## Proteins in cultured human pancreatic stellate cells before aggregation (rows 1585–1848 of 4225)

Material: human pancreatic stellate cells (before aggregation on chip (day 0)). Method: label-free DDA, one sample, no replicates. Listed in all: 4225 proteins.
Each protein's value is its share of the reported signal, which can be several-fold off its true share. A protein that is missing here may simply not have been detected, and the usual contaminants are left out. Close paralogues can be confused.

Gene,Protein id,Protein,Share (ppm)
TOR1AIP2,Q8NFQ8,Torsin-1A-interacting protein 2,72
P4HA2,O15460,Prolyl 4-hydroxylase subunit alpha-2,72
MAP1LC3B,Q9GZQ8,Microtubule-associated protein 1 light chain 3 beta,72
PIGS,Q96S52,GPI-anchor transamidase component PIGS,72
TMEM214,Q6NUQ4,Transmembrane protein 214,72
SNRPB2,P08579,U2 small nuclear ribonucleoprotein B'',72
SMU1,Q2TAY7,WD40 repeat-containing protein SMU1,72
TSFM,P43897,"Elongation factor Ts, mitochondrial",72
AKAP12,Q02952,A-kinase anchor protein 12,72
USP11,P51784,Ubiquitin carboxyl-terminal hydrolase 11,71
BLMH,Q13867,Bleomycin hydrolase,71
ABCF2,Q9UG63,ATP-binding cassette sub-family F member 2,71
SMC1A,Q14683,Structural maintenance of chromosomes protein 1A,71
MYCBP,Q99417,c-Myc-binding protein,71
PRPS2,P11908,Ribose-phosphate pyrophosphokinase 2,71
CBFB,Q13951,Core-binding factor subunit beta,71
TPD52,P55327,Tumor protein D52,71
RAB5B,P61020,Ras-related protein Rab-5B,71
PCBD1,P61457,Pterin-4-alpha-carbinolamine dehydratase,71
BAG3,O95817,BAG family molecular chaperone regulator 3,70
TAPBP,O15533,Tapasin,70
PNPT1,Q8TCS8,"Polyribonucleotide nucleotidyltransferase 1, mitochondrial",70
PRKCA,P17252,Protein kinase C alpha type,70
RFC2,P35250,Replication factor C subunit 2,70
MAP2K1,Q02750,Dual specificity mitogen-activated protein kinase kinase 1,70
EPS15L1,Q9UBC2,Epidermal growth factor receptor substrate 15-like 1,70
ABHD14B,Q96IU4,Putative protein-lysine deacylase ABHD14B,70
DCK,P27707,Deoxycytidine kinase,70
AK3,Q9UIJ7,"GTP:AMP phosphotransferase AK3, mitochondrial",70
RAB23,Q9ULC3,Ras-related protein Rab-23,70
SCYL1,Q96KG9,N-terminal kinase-like protein,69
MCMBP,Q9BTE3,Mini-chromosome maintenance complex-binding protein,69
FKBP8,Q14318,Peptidyl-prolyl cis-trans isomerase FKBP8,69
ILVBL,A1L0T0,2-hydroxyacyl-CoA lyase 2,69
PBDC1,Q9BVG4,Protein PBDC1,69
EDF1,O60869,Endothelial differentiation-related factor 1,69
P4HA1,P13674,Prolyl 4-hydroxylase subunit alpha-1,69
DKC1,O60832,H/ACA ribonucleoprotein complex subunit DKC1,69
WDR12,Q9GZL7,Ribosome biogenesis protein WDR12,69
RAB32,Q13637,Ras-related protein Rab-32,68
TRAPPC3,O43617,Trafficking protein particle complex subunit 3,68
RPL7L1,Q6DKI1,Ribosomal protein uL30-like,68
VAMP3,Q15836,Vesicle-associated membrane protein 3,68
UQCRFS1,P47985,"Cytochrome b-c1 complex subunit Rieske, mitochondrial",68
MAPK3,P27361,Mitogen-activated protein kinase 3,68
PPP3R1,P63098,Calcineurin subunit B type 1,68
MRTO4,Q9UKD2,mRNA turnover protein 4 homolog,68
RANBP2,P49792,E3 SUMO-protein ligase RanBP2,68
PPIF,P30405,"Peptidyl-prolyl cis-trans isomerase F, mitochondrial",68
TSG101,Q99816,Tumor susceptibility gene 101 protein,68
RBM12,Q9NTZ6,RNA-binding protein 12,68
ETFB,P38117,Electron transfer flavoprotein subunit beta,67
ZYX,Q15942,Zyxin,67
RAC2,P15153,Ras-related C3 botulinum toxin substrate 2,67
MBNL1,Q9NR56,Muscleblind-like protein 1,67
PDLIM5,Q96HC4,PDZ and LIM domain protein 5,67
DPP9,Q86TI2,Dipeptidyl peptidase 9,67
THY1,P04216,Thy-1 membrane glycoprotein,67
MRPL39,Q9NYK5,Large ribosomal subunit protein mL39,67
PRKCI,P41743,Protein kinase C iota type,67
ARMT1,Q9H993,Damage-control phosphatase ARMT1,67
DRAP1,Q14919,Dr1-associated corepressor,67
CORO7,P57737,Coronin-7,67
CUL3,Q13618,Cullin-3,66
PON2,Q15165,Serum paraoxonase/arylesterase 2,66
MRI1,Q9BV20,Methylthioribose-1-phosphate isomerase,66
GCLC,P48506,Glutamate--cysteine ligase catalytic subunit,66
OGFOD1,Q8N543,Prolyl 3-hydroxylase OGFOD1,66
CBR3,O75828,Carbonyl reductase [NADPH] 3,66
KIFBP,Q96EK5,KIF-binding protein,66
NOC2L,Q9Y3T9,Nucleolar complex protein 2 homolog,66
PDLIM7,Q9NR12,PDZ and LIM domain protein 7,65
PYCR2,Q96C36,Pyrroline-5-carboxylate reductase 2,65
PAIP1,Q9H074,Polyadenylate-binding protein-interacting protein 1,65
LSM6,P62312,U6 snRNA-associated Sm-like protein LSm6,65
ACIN1,Q9UKV3,Apoptotic chromatin condensation inducer in the nucleus,65
LRRC40,Q9H9A6,Leucine-rich repeat-containing protein 40,65
SEC61B,P60468,Protein transport protein Sec61 subunit beta,65
DUSP3,P51452,Dual specificity protein phosphatase 3,65
PPIH,O43447,Peptidyl-prolyl cis-trans isomerase H,65
TOP2A,P11388,DNA topoisomerase 2-alpha,65
ZC3HAV1,Q7Z2W4,Zinc finger CCCH-type antiviral protein 1,65
LMAN2L,Q9H0V9,VIP36-like protein,64
RRP9,O43818,U3 small nucleolar RNA-interacting protein 2,64
PRPF4,O43172,U4/U6 small nuclear ribonucleoprotein Prp4,64
RRP12,Q5JTH9,RRP12-like protein,64
TUBA3D,P0DPH8,Tubulin alpha-3D chain,64
MTR,Q99707,Methionine synthase,64
CUL1,Q13616,Cullin-1,64
GAPVD1,Q14C86,GTPase-activating protein and VPS9 domain-containing protein 1,64
DIS3,Q9Y2L1,Exosome complex exonuclease RRP44,64
GAA,P10253,Lysosomal alpha-glucosidase,64
TP53BP1,Q12888,TP53-binding protein 1,64
USP4,Q13107,Ubiquitin carboxyl-terminal hydrolase 4,64
CISD1,Q9NZ45,CDGSH iron-sulfur domain-containing protein 1,63
CD47,Q08722,Leukocyte surface antigen CD47,63
CSTF1,Q05048,Cleavage stimulation factor subunit 1,63
ANKFY1,Q9P2R3,Rabankyrin-5,63
LSM2,Q9Y333,U6 snRNA-associated Sm-like protein LSm2,63
CHMP5,Q9NZZ3,Charged multivesicular body protein 5,63
OSBPL9,Q96SU4,Oxysterol-binding protein-related protein 9,63
SLC44A2,Q8IWA5,Choline transporter-like protein 2,63
UBA5,Q9GZZ9,Ubiquitin-like modifier-activating enzyme 5,63
BPNT2,Q9NX62,"Golgi-resident adenosine 3',5'-bisphosphate 3'-phosphatase",63
IVD,P26440,"Isovaleryl-CoA dehydrogenase, mitochondrial",63
GLB1,P16278,Beta-galactosidase,62
RAVER1,Q8IY67,Ribonucleoprotein PTB-binding 1,62
SNX2,O60749,Sorting nexin-2,62
BCAM,P50895,Basal cell adhesion molecule,62
GSTK1,Q9Y2Q3,Glutathione S-transferase kappa 1,62
NAGLU,P54802,Alpha-N-acetylglucosaminidase,62
PSMB9,P28065,Proteasome subunit beta type-9,62
SLC25A22,Q9H936,Mitochondrial glutamate carrier 1,62
RIPOR1,Q6ZS17,Rho family-interacting cell polarization regulator 1,62
WDHD1,O75717,WD repeat and HMG-box DNA-binding protein 1,62
BCCIP,Q9P287,BRCA2 and CDKN1A-interacting protein,62
FN3KRP,Q9HA64,Ketosamine-3-kinase,62
RPS6KA1,Q15418,Ribosomal protein S6 kinase alpha-1,62
RPS27A,P62979,Ubiquitin-ribosomal protein eS31 fusion protein,62
KPNA1,P52294,Importin subunit alpha-5,62
DCUN1D1,Q96GG9,DCN1-like protein 1,61
NUDT1,P36639,Oxidized purine nucleoside triphosphate hydrolase,61
STAT6,P42226,Signal transducer and activator of transcription 6,61
CYP51A1,Q16850,Lanosterol 14-alpha demethylase,61
SPAG5,Q96R06,Sperm-associated antigen 5,61
SF3A2,Q15428,Splicing factor 3A subunit 2,61
CDK5RAP3,Q96JB5,CDK5 regulatory subunit-associated protein 3,61
NAA15,Q9BXJ9,"N-alpha-acetyltransferase 15, NatA auxiliary subunit",61
HSPA2,P54652,Heat shock-related 70 kDa protein 2,61
ARHGDIB,P52566,Rho GDP-dissociation inhibitor 2,61
TOMM5,Q8N4H5,Mitochondrial import receptor subunit TOM5 homolog,61
PDCD11,Q14690,Protein RRP5 homolog,61
CLASP1,Q7Z460,CLIP-associating protein 1,61
DERA,Q9Y315,Deoxyribose-phosphate aldolase,61
B4GALT1,P15291,"Beta-1,4-galactosyltransferase 1",61
BCLAF1,Q9NYF8,Bcl-2-associated transcription factor 1,60
NOLC1,Q14978,Nucleolar and coiled-body phosphoprotein 1,60
TNS3,Q68CZ2,Tensin-3,60
PDCD10,Q9BUL8,Programmed cell death protein 10,60
NUP107,P57740,Nuclear pore complex protein Nup107,60
TGOLN2,O43493,Trans-Golgi network integral membrane protein 2,60
LUC7L3,O95232,Luc7-like protein 3,60
MICAL1,Q8TDZ2,[F-actin]-monooxygenase MICAL1,60
ABCB11,O95342,Bile salt export pump,60
CIAO1,O76071,Probable cytosolic iron-sulfur protein assembly protein CIAO1,60
ARL3,P36405,ADP-ribosylation factor-like protein 3,60
B2M,P61769,Beta-2-microglobulin,60
PDS5A,Q29RF7,Sister chromatid cohesion protein PDS5 homolog A,60
BAZ1B,Q9UIG0,Tyrosine-protein kinase BAZ1B,60
PRAF2,O60831,PRA1 family protein 2,60
NUP62,P37198,Nuclear pore glycoprotein p62,59
NIT1,Q86X76,Deaminated glutathione amidase,59
TLN2,Q9Y4G6,Talin-2,59
STX7,O15400,Syntaxin-7,59
IVL,P07476,Involucrin,59
FAH,P16930,Fumarylacetoacetase,59
GNA13,Q14344,Guanine nucleotide-binding protein subunit alpha-13,59
NELFB,Q8WX92,Negative elongation factor B,59
LUC7L2,Q9Y383,Putative RNA-binding protein Luc7-like 2,59
HDAC1,Q13547,Histone deacetylase 1,59
ACTR10,Q9NZ32,Actin-related protein 10,58
NDRG3,Q9UGV2,Protein NDRG3,58
USP47,Q96K76,Ubiquitin carboxyl-terminal hydrolase 47,58
AKAP1,Q92667,"A-kinase anchor protein 1, mitochondrial",58
EXOSC7,Q15024,Exosome complex component RRP42,58
CNPY2,Q9Y2B0,Protein canopy homolog 2,58
MTOR,P42345,Serine/threonine-protein kinase mTOR,58
AP2A2,O94973,AP-2 complex subunit alpha-2,58
C21orf33,A0A0B4J2D5,"Glutamine amidotransferase-like class 1 domain-containing protein 3B, mitochondrial",58
RPRD1B,Q9NQG5,Regulation of nuclear pre-mRNA domain-containing protein 1B,58
CLNS1A,P54105,Methylosome subunit pICln,58
GLTP,Q9NZD2,Glycolipid transfer protein,58
MTPN,P58546,Myotrophin,58
BOLA2,Q9H3K6,BolA-like protein 2,57
ARL2BP,Q9Y2Y0,ADP-ribosylation factor-like protein 2-binding protein,57
POP1,Q99575,Ribonucleases P/MRP protein subunit POP1,57
ARHGAP29,Q52LW3,Rho GTPase-activating protein 29,57
LSM12,Q3MHD2,Protein LSM12,57
LAS1L,Q9Y4W2,Ribosomal biogenesis protein LAS1L,57
TXNDC17,Q9BRA2,Thioredoxin domain-containing protein 17,57
MYH14,Q7Z406,Myosin-14,57
SLC25A4,P12235,ADP/ATP translocase 1,57
GRB2,P62993,Growth factor receptor-bound protein 2,57
SNX3,O60493,Sorting nexin-3,57
UBXN7,O94888,UBX domain-containing protein 7,57
PLCG1,P19174,"1-phosphatidylinositol 4,5-bisphosphate phosphodiesterase gamma-1",57
RRP1,P56182,Ribosomal RNA processing protein 1 homolog A,56
ADPGK,Q9BRR6,ADP-dependent glucokinase,56
HINT1,P49773,Adenosine 5'-monophosphoramidase HINT1,56
UBE2O,Q9C0C9,(E3-independent) E2 ubiquitin-conjugating enzyme,56
UBE4B,O95155,Ubiquitin conjugation factor E4 B,56
CPSF7,Q8N684,Cleavage and polyadenylation specificity factor subunit 7,56
EIF2B2,P49770,Translation initiation factor eIF2B subunit beta,56
AAMP,Q13685,Angio-associated migratory cell protein,56
VASP,P50552,Vasodilator-stimulated phosphoprotein,56
ENAH,Q8N8S7,Protein enabled homolog,56
UFC1,Q9Y3C8,Ubiquitin-fold modifier-conjugating enzyme 1,56
ARHGEF1,Q92888,Rho guanine nucleotide exchange factor 1,55
CPSF6,Q16630,Cleavage and polyadenylation specificity factor subunit 6,55
F3,P13726,Tissue factor,55
MRPL15,Q9P015,Large ribosomal subunit protein uL15m,55
HEBP2,Q9Y5Z4,Heme-binding protein 2,55
CPSF3,Q9UKF6,Cleavage and polyadenylation specificity factor subunit 3,55
PACSIN2,Q9UNF0,Protein kinase C and casein kinase substrate in neurons protein 2,55
ENOPH1,Q9UHY7,Enolase-phosphatase E1,55
CASP3,P42574,Caspase-3,55
NUCB1,Q02818,Nucleobindin-1,55
NCKAP1,Q9Y2A7,Nck-associated protein 1,55
PDAP1,Q13442,28 kDa heat- and acid-stable phosphoprotein,55
POLD1,P28340,DNA polymerase delta catalytic subunit,54
UBE2V2,Q15819,Ubiquitin-conjugating enzyme E2 variant 2,54
MCU,Q8NE86,"Calcium uniporter protein, mitochondrial",54
WDR82,Q6UXN9,WD repeat-containing protein 82,54
SERPINB6,P35237,Serpin B6,54
ARHGEF2,Q92974,Rho guanine nucleotide exchange factor 2,54
PCYOX1,Q9UHG3,Prenylcysteine oxidase 1,54
DHCR7,Q9UBM7,7-dehydrocholesterol reductase,54
SNX6,Q9UNH7,Sorting nexin-6,54
NES,P48681,Nestin,54
SYMPK,Q92797,Symplekin,54
ANAPC7,Q9UJX3,Anaphase-promoting complex subunit 7,54
TCEA1,P23193,Transcription elongation factor A protein 1,54
TBC1D15,Q8TC07,TBC1 domain family member 15,54
ARHGAP17,Q68EM7,Rho GTPase-activating protein 17,54
HNRNPLL,Q8WVV9,Heterogeneous nuclear ribonucleoprotein L-like,53
SERPINB1,P30740,Leukocyte elastase inhibitor,53
JUP,P14923,Junction plakoglobin,53
PWP1,Q13610,Periodic tryptophan protein 1 homolog,53
IFI35,P80217,Interferon-induced 35 kDa protein,53
TRIP10,Q15642,Cdc42-interacting protein 4,53
SYPL1,Q16563,Synaptophysin-like protein 1,53
DDX54,Q8TDD1,ATP-dependent RNA helicase DDX54,53
GPRC5A,Q8NFJ5,Retinoic acid-induced protein 3,53
ELOB,Q15370,Elongin-B,53
PLD3,Q8IV08,5'-3' exonuclease PLD3,53
SCO1,O75880,"Protein SCO1 homolog, mitochondrial",53
DDX47,Q9H0S4,Probable ATP-dependent RNA helicase DDX47,53
LASP1,Q14847,LIM and SH3 domain protein 1,53
GALE,Q14376,UDP-glucose 4-epimerase,53
NDC80,O14777,Kinetochore protein NDC80 homolog,53
TAP2,Q03519,Antigen peptide transporter 2,53
MPST,P25325,3-mercaptopyruvate sulfurtransferase,52
HSPA14,Q0VDF9,Heat shock 70 kDa protein 14,52
EIF5,P55010,Eukaryotic translation initiation factor 5,52
ADAR,P55265,Double-stranded RNA-specific adenosine deaminase,52
GABARAPL2,P60520,Gamma-aminobutyric acid receptor-associated protein-like 2,52
ERGIC3,Q9Y282,Endoplasmic reticulum-Golgi intermediate compartment protein 3,52
EXOSC4,Q9NPD3,Exosome complex component RRP41,52
BRIX1,Q8TDN6,Ribosome biogenesis protein BRX1 homolog,52
ATAD3B,Q5T9A4,ATPase family AAA domain-containing protein 3B,52
CDK11B,P21127,Cyclin-dependent kinase 11B,52
NDUFA13,Q9P0J0,NADH dehydrogenase [ubiquinone] 1 alpha subcomplex subunit 13,52
SMARCA4,P51532,SWI/SNF-related matrix-associated actin-dependent regulator of chromatin subfamily A member 4,52
SRRT,Q9BXP5,Serrate RNA effector molecule homolog,52
COL6A3,P12111,Collagen alpha-3(VI) chain,52
MIF,P14174,Macrophage migration inhibitory factor,52
IPO11,Q9UI26,Importin-11,52
CD55,P08174,Complement decay-accelerating factor,52
EPPK1,P58107,Epiplakin,51
THUMPD1,Q9NXG2,THUMP domain-containing protein 1,51
TRMT1,Q9NXH9,tRNA (guanine(26)-N(2))-dimethyltransferase,51
ACP1,P24666,Low molecular weight phosphotyrosine protein phosphatase,51
COMMD3,Q9UBI1,COMM domain-containing protein 3,51
VPS45,Q9NRW7,Vacuolar protein sorting-associated protein 45,51